== Rattus norvegicus Nans N-acetylneuraminate-9-phosphate synthase [B1WC26] ==

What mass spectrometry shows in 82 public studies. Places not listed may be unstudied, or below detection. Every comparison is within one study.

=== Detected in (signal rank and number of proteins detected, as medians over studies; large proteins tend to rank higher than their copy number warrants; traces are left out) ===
- prostate	#44 of 3900 (1 study)
- submandibular gland	#81 of 4700 (1 study)
- colon	#130 of 1800 (1 study)
- INS-1E cells	#340 of 10000 (1 study)
- INS-1 cells	#270 of 5000 (1 study)
- PC12 cells	#370 of 3700 (2 studies, 210 to 540)
- neurointermediate lobe of pituitary	#520 of 7400 (2 studies, 360 to 690)
- cultured neuronal cells	#490 of 6300 (1 study)
- NR8383 cells	#570 of 6000 (1 study)
- bronchoalveolar lavage fluid	#180 of 470 (1 study)
- visual cortex	#360 of 1900 (1 study)
- RCS cells	#500 of 3400 (1 study)
- astrocytes	#430 of 2200 (2 studies, 340 to 510)
- bone marrow mesenchymal stromal cells	#790 of 7300 (1 study)
- frontal cortex	#790 of 5800 (2 studies, 570 to 1000)
- cochlea	#480 of 2000 (1 study)
- ovary	#530 of 2400 (1 study)
- cerebellar white matter	#800 of 4900 (1 study)
- thymus	#720 of 3800 (1 study)
- lung	#1100 of 7600 (2 studies, 1000 to 1100)
- left atrium	#920 of 5600 (1 study)
- right atrium	#930 of 5700 (1 study)
- kidney	#960 of 6200 (4 studies, 750 to 3300)
- R28 cells	#820 of 4200 (1 study)
- liver	#780 of 3600 (8 studies, middle half 650 to 890)
- cortical neurons	#780 of 3300 (2 studies, 660 to 890)
- cardiomyocytes	#860 of 4000 (3 studies, 680 to 960)
- cardiac fibroblasts	#720 of 2800 (1 study)
- medial prefrontal cortex	#950 of 4500 (1 study)
- primary hepatocytes	#700 of 2200 (1 study)
- cerebellum molecular layer	#1100 of 5100 (1 study)
- hippocampus	#1100 of 4400 (9 studies, middle half 1000 to 1400)
- medial amygdala	#1100 of 4500 (1 study)
- primitive heart tube	#1400 of 7100 (1 study)
- left ventricle	#1300 of 5400 (1 study)
- right ventricle	#1300 of 5300 (1 study)
- neocortex	#1100 of 3300 (1 study)
- heart primordium	#1600 of 7200 (1 study)
- C6 cells	#520 of 770 (1 study)
- brain	#1100 of 3300 (5 studies, 950 to 2000)
- spinal cord	#1600 of 6700 (2 studies, 1100 to 2100)
- nucleus accumbens	#1500 of 5900 (2 studies, 1300 to 1800)
- oligodendrocyte precursor cells	#1200 of 3400 (1 study)
- Sertoli cells	#1400 of 4400 (1 study)
- heart	#1400 of 4400 (7 studies, 1200 to 3200)
- ependymal cells	#740 of 1100 (1 study)
- urine	#1000 of 1900 (1 study)
- testis	#1500 of 4400 (2 studies, 1300 to 1800)
- heart left ventricle	#1300 of 3300 (4 studies, 990 to 2100)
- cardiomyocyte-neuron co-culture	#1200 of 2500 (1 study)
- trigeminal ganglion	#1700 of 4800 (1 study)
- kidney tubules	#1900 of 5900 (1 study)
- cerebral cortex	#1500 of 3900 (1 study)
- spermatids	#1600 of 4200 (1 study)
- spinal dorsal horn	#1000 of 1700 (1 study)
- atrial cardiomyocytes	#1800 of 4400 (1 study)
- spermatocytes	#1900 of 4300 (1 study)
- skeletal muscle	#1700 of 3400 (1 study)
- glomerulus	#3200 of 6200 (1 study)

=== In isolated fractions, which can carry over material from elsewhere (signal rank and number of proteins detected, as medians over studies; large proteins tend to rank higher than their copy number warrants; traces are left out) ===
- INS-1E cells, cytoplasm	#130 of 6800 (1 study)
- juxtamedullary renal cortex, depleted of abundant proteins	#360 of 1500 (1 study)
- outer renal cortex, depleted of abundant proteins	#360 of 1500 (1 study)
- frontal cortex, synaptosomes	#1400 of 6700 (1 study)

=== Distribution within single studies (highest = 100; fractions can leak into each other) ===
- kidney 100, lung 73, testis 38, skeletal muscle 33
- fractions of INS-1E cells: cytoplasm 100, whole 30, nucleus 1, membranes 1

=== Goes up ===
- angiotumoroids of primary rat breast tumor cells co-cultured with adipose-derived microvascular fragments in low-attachment culture vs spheroids of primary rat breast tumor cells grown in low-attachment culture | angiotumoroid (tumor cells plus microvascular fragments) vs tumor cell spheroid | 1.5x (n=4)
- membrane-enriched fraction of rat L6 myoblast cell line differentiated into myotubes | 3 days of differentiation vs undifferentiated myoblasts | 1.5x (n=3)
- membrane-enriched fraction of rat L6 myoblast cell line differentiated into myotubes | 7-day myotubes vs undifferentiated myoblasts | 1.8x (n=3)

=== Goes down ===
- colonic epithelial cells isolated from male Wistar Munich rats | bile acid diet (1% w/w, 10 days) vs control diet | 1.6x (n=5)

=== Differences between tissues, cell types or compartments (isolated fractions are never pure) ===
- Rattus norvegicus INS-1E cells | cytoplasm vs total lysate | 2.3x higher (n=3)
- Rattus norvegicus INS-1E cells | membrane fraction vs total lysate | 61x lower (n=3)
- Rattus norvegicus INS-1E cells | nucleus vs total lysate | 39x lower (n=3)
- Rattus norvegicus | leg muscle vs kidney | 2.6x lower (n=4)
- Rattus norvegicus | testis vs kidney | 2.6x lower (n=4)
- Rattus norvegicus | testis vs liver | 2x lower (n=3)